== APEX1 (DNA-(apurinic or apyrimidinic site) lyase) in Cavia porcellus ==

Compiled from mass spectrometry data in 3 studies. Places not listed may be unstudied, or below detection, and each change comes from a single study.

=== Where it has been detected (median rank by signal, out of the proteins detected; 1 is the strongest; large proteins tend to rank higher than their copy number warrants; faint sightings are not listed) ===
  retina; #690 of 6600 (1 study)
  choroid; #840 of 6700 (1 study)
  cochlea; #490 of 1300 (1 study)
  sclera; #1300 of 6100 (1 study)

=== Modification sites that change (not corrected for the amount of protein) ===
  S9 phosphorylation (XP_005005722.1): aortic constriction plus isoproterenol heart failure vs sham control, in left ventricle free wall of guinea pig hearts: 1.5× higher (n=4)